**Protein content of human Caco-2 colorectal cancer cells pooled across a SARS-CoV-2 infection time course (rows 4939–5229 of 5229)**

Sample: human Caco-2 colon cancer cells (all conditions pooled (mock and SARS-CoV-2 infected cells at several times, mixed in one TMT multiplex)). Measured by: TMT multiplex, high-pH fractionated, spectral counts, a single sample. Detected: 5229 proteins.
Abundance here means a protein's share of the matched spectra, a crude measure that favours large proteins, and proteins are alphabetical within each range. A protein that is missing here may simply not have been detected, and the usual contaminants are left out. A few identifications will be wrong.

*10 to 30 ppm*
Adenylate cyclase type 9 (ADCY9) [O60503]; Adhesion G-protein coupled receptor G6 (ADGRG6) [Q86SQ4]; Actin filament-associated protein 1 (AFAP1) [Q8N556]; Arf-GAP with GTPase, ANK repeat and PH domain-containing protein 1 (AGAP1) [Q9UPQ3]; Protein argonaute-1 (AGO1) [Q9UL18]; Dol-P-Glc:Glc(2)Man(9)GlcNAc(2)-PP-Dol alpha-1,2-glucosyltransferase (ALG10) [Q5BKT4]; UDP-N-acetylglucosamine transferase subunit ALG13 (ALG13) [Q9NP73]; Alpha-1,3/1,6-mannosyltransferase ALG2 (ALG2) [Q9H553]; AP-1 complex-associated regulatory protein (AP1AR) [Q63HQ0]; Brefeldin A-inhibited guanine nucleotide-exchange protein 3 (ARFGEF3) [Q5TH69]; Rho GTPase-activating protein 26 (ARHGAP26) [Q9UNA1]; Rho GTPase-activating protein 42 (ARHGAP42) [A6NI28]; Rho guanine nucleotide exchange factor 10-like protein (ARHGEF10L) [Q9HCE6].
Rho guanine nucleotide exchange factor 11 (ARHGEF11) [O15085]; Beta-arrestin-2 (ARRB2) [P32121]; Arf-GAP with SH3 domain, ANK repeat and PH domain-containing protein 1 (ASAP1) [Q9ULH1]; Autophagy-related protein 2 homolog A (ATG2A) [Q2TAZ0]; Copper-transporting ATPase 1 (ATP7A) [Q04656]; Beclin-1 (BECN1) [Q14457]; Bridging integrator 3 (BIN3) [Q9NQY0]; RecQ-like DNA helicase BLM (BLM) [P54132]; Biogenesis of lysosome-related organelles complex 1 subunit 5 (BLOC1S5) [Q8TDH9]; Bridge-like lipid transfer protein family member 3B (BLTP3B) [A0JNW5]; Biorientation of chromosomes in cell division protein 1 (BOD1) [Q96IK1]; BRCA1-associated protein (BRAP) [Q7Z569]; Mitotic checkpoint serine/threonine-protein kinase BUB1 beta (BUB1B) [O60566].
Protein C10 (C12orf57) [Q99622]; Carbonic anhydrase 2 (CA2) [P00918]; Guided entry of tail-anchored proteins factor CAMLG (CAMLG) [P49069]; Caveolae-associated protein 3 (CAVIN3) [Q969G5]; Coiled-coil domain-containing protein 137 (CCDC137) [Q6PK04]; Coiled-coil domain-containing protein 91 (CCDC91) [Q7Z6B0]; Cyclin-A2 (CCNA2) [P20248]; Cyclin-H (CCNH) [P51946]; Mitochondrial tRNA methylthiotransferase CDK5RAP1 (CDK5RAP1) [Q96SZ6]; Major centromere autoantigen B (CENPB) [P07199]; Centrin-3 (CETN3) [O15182]; Calcium and integrin-binding protein 1 (CIB1) [Q99828]; Claudin-3 (CLDN3) [O15551].
Calsyntenin-1 (CLSTN1) [O94985]; Cap-specific mRNA (nucleoside-2'-O-)-methyltransferase 2 (CMTR2) [Q8IYT2]; CCR4-NOT transcription complex subunit 8 (CNOT8) [Q9UFF9]; COMM domain-containing protein 8 (COMMD8) [Q9NX08]; Catechol O-methyltransferase domain-containing protein 1 (COMTD1) [Q86VU5]; Cleavage and polyadenylation specificity factor subunit 4 (CPSF4) [O95639]; Ceramide-1-phosphate transfer protein (CPTP) [Q5TA50]; CREB-binding protein (CREBBP) [Q92793]; Protein disulfide isomerase CRELD2 (CRELD2) [Q6UXH1]; Peroxisomal carnitine O-octanoyltransferase (CROT) [Q9UKG9]; C-terminal-binding protein 2 (CTBP2) [P56545]; Cytochrome b5 reductase 4 (CYB5R4) [Q7L1T6]; Disheveled-associated activator of morphogenesis 1 (DAAM1) [Q9Y4D1].
Doublecortin domain-containing protein 2 (DCDC2) [Q9UHG0]; Deoxycytidylate deaminase (DCTD) [P32321]; Dynactin subunit 5 (DCTN5) [Q9BTE1]; ATP-dependent RNA helicase DDX51 (DDX51) [Q8N8A6]; Sphingolipid delta(4)-desaturase DES1 (DEGS1) [O15121]; DNA fragmentation factor subunit beta (DFFB) [O76075]; Microprocessor complex subunit DGCR8 (DGCR8) [Q8WYQ5]; Probable ATP-dependent RNA helicase DHX35 (DHX35) [Q9H5Z1]; Protein diaphanous homolog 3 (DIAPH3) [Q9NSV4]; Disks large-associated protein 5 (DLGAP5) [Q15398]; Segment polarity protein dishevelled homolog DVL-2 (DVL2) [O14641]; RNA polymerase II elongation factor ELL (ELL) [P55199]; Elongator complex protein 4 (ELP4) [Q96EB1].
Echinoderm microtubule-associated protein-like 3 (EML3) [Q32P44]; Endonuclease G, mitochondrial (ENDOG) [Q14249]; E1A-binding protein p400 (EP400) [Q96L91]; Ectopic P granules protein 5 homolog (EPG5) [Q9HCE0]; Epsin-2 (EPN2) [O95208]; General transcription and DNA repair factor IIH helicase/translocase subunit XPB (ERCC3) [P19447]; Epithelial splicing regulatory protein 2 (ESRP2) [Q9H6T0]; Ena/VASP-like protein (EVL) [Q9UI08]; Fatty acid 2-hydroxylase (FA2H) [Q7L5A8]; Gastrotropin (FABP6) [P51161]; Protein FAM76B (FAM76B) [Q5HYJ3]; Protein FAM83D (FAM83D) [Q9H4H8]; Protein FAM83G (FAM83G) [A6ND36].
FERM, ARHGEF and pleckstrin domain-containing protein 2 (FARP2) [O94887]; Fibrillin-1 (FBN1) [P35555]; F-box/LRR-repeat protein 12 (FBXL12) [Q9NXK8]; F-BAR and double SH3 domains protein 1 (FCHSD1) [Q86WN1]; Four and a half LIM domains protein 3 (FHL3) [Q13643]; Hepatocyte nuclear factor 3-alpha (FOXA1) [P55317]; Folylpolyglutamate synthase, mitochondrial (FPGS) [Q05932]; Fucose-1-phosphate guanylyltransferase (FPGT) [O14772]; FERM and PDZ domain-containing protein 1 (FRMPD1) [Q5SYB0]; Ferritin light chain (FTL) [P02792]; Glutamine amidotransferase-like class 1 domain-containing protein 1 (GATD1) [Q8NB37]; 2-amino-3-ketobutyrate coenzyme A ligase, mitochondrial (GCAT) [O75600]; Gem-associated protein 8 (GEMIN8) [Q9NWZ8].
Golgi-associated plant pathogenesis-related protein 1 (GLIPR2) [Q9H4G4]; Glycerate kinase (GLYCTK) [Q8IVS8]; G patch domain-containing protein 1 (GPATCH1) [Q9BRR8]; Protein Aster-B (GRAMD1B) [Q3KR37]; Glycogen synthase kinase-3 beta (GSK3B) [P49841]; GSK3B-interacting protein (GSKIP) [Q9P0R6]; Translation factor GUF1, mitochondrial (GUF1) [Q8N442]; Hepatitis A virus cellular receptor 1 (HAVCR1) [Q96D42]; 5'-deoxynucleotidase HDDC2 (HDDC2) [Q7Z4H3]; Methyltransferase HEMK2 (HEMK2) [Q9Y5N5]; E3 ubiquitin-protein ligase HERC2 (HERC2) [O95714]; Adenosine 5'-monophosphoramidase HINT3 (HINT3) [Q9NQE9]; Hepatocyte nuclear factor 1-alpha (HNF1A) [P20823].
Homer protein homolog 1 (HOMER1) [Q86YM7]; BLOC-2 complex member HPS5 (HPS5) [Q9UPZ3]; GTPase HRas (HRAS) [P01112]; L-fucose dehydrogenase (HSD17B14) [Q9BPX1]; Inactive hydroxysteroid dehydrogenase-like protein 1 (HSDL1) [Q3SXM5]; Putative hydroxypyruvate isomerase (HYI) [Q5T013]; Islet cell autoantigen 1 (ICA1) [Q05084]; Protein-S-isoprenylcysteine O-methyltransferase (ICMT) [O60725]; Gamma-interferon-inducible protein 16 (IFI16) [Q16666]; Indian hedgehog protein (IHH) [Q14623]; Integrator complex subunit 4 (INTS4) [Q96HW7]; Integrator complex subunit 7 (INTS7) [Q9NVH2]; Integrator complex subunit 8 (INTS8) [Q75QN2].
Inositol polyphosphate multikinase (IPMK) [Q8NFU5]; Interleukin-1 receptor-associated kinase 4 (IRAK4) [Q9NWZ3]; Insulin receptor substrate 2 (IRS2) [Q9Y4H2]; Integrin beta-5 (ITGB5) [P18084]; KN motif and ankyrin repeat domain-containing protein 1 (KANK1) [Q14678]; Kelch repeat and BTB domain-containing protein 11 (KBTBD11) [O94819]; BTB/POZ domain-containing adapter for CUL3-mediated RhoA degradation protein 3 (KCTD10) [Q9H3F6]; BTB/POZ domain-containing protein KCTD18 (KCTD18) [Q6PI47]; BTB/POZ domain-containing protein KCTD3 (KCTD3) [Q9Y597]; Lysine-specific demethylase 5C (KDM5C) [P41229]; Protein KHNYN (KHNYN) [O15037]; Kinesin-like protein KIF22 (KIF22) [Q14807]; Histone-lysine N-methyltransferase 2A (KMT2A) [Q03164].
KRR1 small subunit processome component homolog (KRR1) [Q13601]; Phospholysine phosphohistidine inorganic pyrophosphate phosphatase (LHPP) [Q9H008]; G-protein coupled receptor-associated protein LMBRD2 (LMBRD2) [Q68DH5]; Lipoprotein lipase (LPL) [P06858]; Volume-regulated anion channel subunit LRRC8A (LRRC8A) [Q8IWT6]; E3 ubiquitin-protein transferase MAEA (MAEA) [Q7L5Y9]; Mucosa-associated lymphoid tissue lymphoma translocation protein 1 (MALT1) [Q9UDY8]; Mannosyl-oligosaccharide 1,2-alpha-mannosidase IB (MAN1A2) [O60476]; Epididymis-specific alpha-mannosidase (MAN2B2) [Q9Y2E5]; Mitogen-activated protein kinase kinase kinase 2 (MAP3K2) [Q9Y2U5]; Mitogen-activated protein kinase 7 (MAPK7) [Q13164]; MAP/microtubule affinity-regulating kinase 3 (MARK3) [P27448]; Protein max (MAX) [P61244].
Nucleotidyltransferase MB21D2 (MB21D2) [Q8IYB1]; Mitochondrial calcium uniporter regulator 1 (MCUR1) [Q96AQ8]; Mediator of RNA polymerase II transcription subunit 17 (MED17) [Q9NVC6]; Mediator of RNA polymerase II transcription subunit 25 (MED25) [Q71SY5]; Mediator of RNA polymerase II transcription subunit 8 (MED8) [Q96G25]; Calcium uptake protein 2, mitochondrial (MICU2) [Q8IYU8]; Muskelin (MKLN1) [Q9UL63]; Malonyl-CoA decarboxylase, mitochondrial (MLYCD) [O95822]; Matrix metalloproteinase-15 (MMP15) [P51511]; CDK-activating kinase assembly factor MAT1 (MNAT1) [P51948]; Adenylyltransferase and sulfurtransferase MOCS3 (MOCS3) [O95396]; MORC family CW-type zinc finger protein 3 (MORC3) [Q14149]; Small ribosomal subunit protein bS18m (MRPS18C) [Q9Y3D5].
Mesothelin (MSLN) [Q13421]; Metallothionein-2 (MT2A) [P02795]; Mitochondrial fission process protein 1 (MTFP1) [Q9UDX5]; Methenyltetrahydrofolate synthase domain-containing protein (MTHFSD) [Q2M296]; Translation initiation factor IF-3, mitochondrial (MTIF3) [Q9H2K0]; Myosin light chain 6B (MYL6B) [P14649]; Unconventional myosin-Vc (MYO5C) [Q9NQX4]; Myogenesis-regulating glycosidase (MYORG) [Q6NSJ0]; SOSS complex subunit B1 (NABP2) [Q9BQ15]; Nuclear receptor coactivator 7 (NCOA7) [Q8NI08]; NADH dehydrogenase [ubiquinone] iron-sulfur protein 8, mitochondrial (NDUFS8) [O00217]; Nuclear factor of activated T-cells 5 (NFAT5) [O94916]; Nuclear factor 1 A-type (NFIA) [Q12857].
NF-kappa-B inhibitor beta (NFKBIB) [Q15653]; NF-kappa-B inhibitor epsilon (NFKBIE) [O00221]; Nuclear factor related to kappa-B-binding protein (NFRKB) [Q6P4R8]; Nucleolar protein 8 (NOL8) [Q76FK4]; Polynucleotide 5'-hydroxyl-kinase NOL9 (NOL9) [Q5SY16]; Histone-lysine N-methyltransferase NSD3 (NSD3) [Q9BZ95]; 5'-nucleotidase (NT5E) [P21589]; Endonuclease III-like protein 1 (NTHL1) [P78549]; Diphosphoinositol polyphosphate phosphohydrolase 1 (NUDT3) [O95989]; Nuclear valosin-containing protein-like (NVL) [O15381]; NTF2-related export protein 1 (NXT1) [Q9UKK6]; Oxysterol-binding protein-related protein 1 (OSBPL1A) [Q9BXW6]; Phosducin-like protein (PDCL) [Q13371].
p53 and DNA damage-regulated protein 1 (PDRG1) [Q9NUG6]; Peroxisomal biogenesis factor 3 (PEX3) [P56589]; Glucose 1,6-bisphosphate synthase (PGM2L1) [Q6PCE3]; Lysine-specific demethylase PHF2 (PHF2) [O75151]; Phosphorylase b kinase gamma catalytic chain, liver/testis isoform (PHKG2) [P15735]; PHD and RING finger domain-containing protein 1 (PHRF1) [Q9P1Y6]; Phosphatidylinositol 4-phosphate 3-kinase C2 domain-containing subunit beta (PIK3C2B) [O00750]; Phosphatidylinositol 5-phosphate 4-kinase type-2 beta (PIP4K2B) [P78356]; Pleckstrin homology domain-containing family A member 2 (PLEKHA2) [Q9HB19]; Phospholipid phosphatase 2 (PLPP2) [O43688]; Plexin-B1 (PLXNB1) [O43157]; Arginine/serine-rich protein PNISR (PNISR) [Q8TF01]; DNA polymerase epsilon catalytic subunit A (POLE) [Q07864].
DNA polymerase subunit gamma-2 (POLG2) [Q9UHN1]; DNA-directed RNA polymerase III subunit RPC4 (POLR3D) [P05423]; DNA-directed RNA polymerase III subunit RPC10 (POLR3K) [Q9Y2Y1]; Serine/threonine-protein phosphatase PP1-gamma catalytic subunit (PPP1CC) [P36873]; Inactive tyrosine-protein kinase PRAG1 (PRAG1) [Q86YV5]; cAMP-dependent protein kinase type I-beta regulatory subunit (PRKAR1B) [P31321]; Protein arginine N-methyltransferase 7 (PRMT7) [Q9NVM4]; Serine/threonine-protein kinase H1 (PSKH1) [P11801]; Proteasome subunit beta type-10 (PSMB10) [P40306]; Phosphatidylinositol 3,4,5-trisphosphate 3-phosphatase and dual-specificity protein phosphatase PTEN (PTEN) [P60484]; Tyrosine-protein phosphatase non-receptor type 9 (PTPN9) [P43378]; Glutamine and serine-rich protein 1 (QSER1) [Q2KHR3]; Ras-related protein Rab-43 (RAB43) [Q86YS6].
RalA-binding protein 1 (RALBP1) [Q15311]; Ras-specific guanine nucleotide-releasing factor RalGPS2 (RALGPS2) [Q86X27]; Ran-binding protein 6 (RANBP6) [O60518]; Ran-binding protein 9 (RANBP9) [Q96S59]; REST corepressor 3 (RCOR3) [Q9P2K3]; Reticulophagy regulator 3 (RETREG3) [Q86VR2]; Riboflavin kinase (RFK) [Q969G6]; Rho-related GTP-binding protein RhoB (RHOB) [P62745]; Serine/threonine-protein kinase RIO2 (RIOK2) [Q9BVS4]; RNA ligase 1 (RLIG1) [Q8N999]; E3 ubiquitin-protein ligase RNF31 (RNF31) [Q96EP0]; mRNA-capping enzyme (RNGTT) [O60942]; Ribonuclease P protein subunit p25 (RPP25) [Q9BUL9].
Ribonucleoside-diphosphate reductase subunit M2 B (RRM2B) [Q7LG56]; Ribosomal RNA processing protein 36 homolog (RRP36) [Q96EU6]; Histone deacetylase complex subunit SAP30 (SAP30) [O75446]; Secretory carrier-associated membrane protein 1 (SCAMP1) [O15126]; Selenoprotein S (SELENOS) [Q9BQE4]; Semaphorin-3B (SEMA3B) [Q13214]; Histone-lysine N-methyltransferase SETD7 (SETD7) [Q8WTS6]; Sideroflexin-2 (SFXN2) [Q96NB2]; SH3 domain-containing protein 19 (SH3D19) [Q5HYK7]; E3 ubiquitin-protein ligase SH3RF1 (SH3RF1) [Q7Z6J0]; S-phase kinase-associated protein 2 (SKP2) [Q13309]; Solute carrier family 12 member 9 (SLC12A9) [Q9BXP2]; Sodium-dependent phosphate transporter 1 (SLC20A1) [Q8WUM9].
Structural maintenance of chromosomes protein 6 (SMC6) [Q96SB8]; N-lysine methyltransferase SMYD2 (SMYD2) [Q9NRG4]; Sorting nexin-18 (SNX18) [Q96RF0]; Sortilin (SORT1) [Q99523]; Sperm-associated antigen 1 (SPAG1) [Q07617]; Syntaxin-16 (STX16) [O14662]; Syntaxin-binding protein 5 (STXBP5) [Q5T5C0]; Surfeit locus protein 1 (SURF1) [Q15526]; Surfeit locus protein 2 (SURF2) [Q15527]; Synaptotagmin-like protein 2 (SYTL2) [Q9HCH5]; Transcription initiation factor TFIID subunit 1 (TAF1) [P21675]; Transcription initiation factor TFIID subunit 4 (TAF4) [O00268]; Tax1-binding protein 3 (TAX1BP3) [O14907].
TBC1 domain family member 10A (TBC1D10A) [Q9BXI6]; V-type proton ATPase 116 kDa subunit a 3 (TCIRG1) [Q13488]; Testis-expressed protein 2 (TEX2) [Q8IWB9]; Alpha-globin transcription factor CP2 (TFCP2) [Q12800]; Transcription factor E3 (TFE3) [P19532]; Tight junction-associated protein 1 (TJAP1) [Q5JTD0]; Transmembrane protein 135 (TMEM135) [Q86UB9]; Transmembrane protein 186 (TMEM186) [Q96B77]; Transmembrane protein 238 (TMEM238) [C9JI98]; Trimethyllysine dioxygenase, mitochondrial (TMLHE) [Q9NVH6]; Torsin-1A (TOR1A) [O14656]; Torsin-1B (TOR1B) [O14657]; Trafficking protein particle complex subunit 1 (TRAPPC1) [Q9Y5R8].
Trafficking protein particle complex subunit 13 (TRAPPC13) [A5PLN9]; Trafficking protein particle complex subunit 9 (TRAPPC9) [Q96Q05]; tRNA (guanine(37)-N(1))-methyltransferase (TRMT5) [Q32P41]; U5 small nuclear ribonucleoprotein TSSC4 (TSSC4) [Q9Y5U2]; Tetratricopeptide repeat protein 39B (TTC39B) [Q5VTQ0]; Tetratricopeptide repeat protein 39C (TTC39C) [Q8N584]; Transcription termination factor 2 (TTF2) [Q9UNY4]; Protein tweety homolog 3 (TTYH3) [Q9C0H2]; Ubiquitin-conjugating enzyme E2 S (UBE2S) [Q16763]; Ubiquitin-like protein 3 (UBL3) [O95164]; E3 ubiquitin-protein ligase UHRF2 (UHRF2) [Q96PU4]; Uracil-DNA glycosylase (UNG) [P13051]; Ubiquinol-cytochrome c reductase complex assembly factor 2 (UQCC2) [Q9BRT2].
Ubiquitin carboxyl-terminal hydrolase 16 (USP16) [Q9Y5T5]; Protein UXT (UXT) [Q9UBK9]; Vasorin (VASN) [Q6EMK4]; Vezatin (VEZT) [Q9HBM0]; Vacuolar protein sorting-associated protein 26C (VPS26C) [O14972]; Serine/threonine-protein kinase VRK2 (VRK2) [Q86Y07]; Serine/threonine-protein kinase VRK3 (VRK3) [Q8IV63]; WD repeat-containing protein 91 (WDR91) [A4D1P6]; WD repeat domain phosphoinositide-interacting protein 1 (WIPI1) [Q5MNZ9]; DNA repair protein complementing XP-C cells (XPC) [Q01831]; Exportin-6 (XPO6) [Q96QU8]; Solute carrier family 53 member 1 (XPR1) [Q9UBH6]; Xyloside xylosyltransferase 1 (XXYLT1) [Q8NBI6].
Threonylcarbamoyl-AMP synthase (YRDC) [Q86U90]; Zinc finger protein 512B (ZNF512B) [Q96KM6]; Zinc finger protein 593 (ZNF593) [O00488]; Zinc finger protein 609 (ZNF609) [O15014]; Zinc finger protein 800 (ZNF800) [Q2TB10].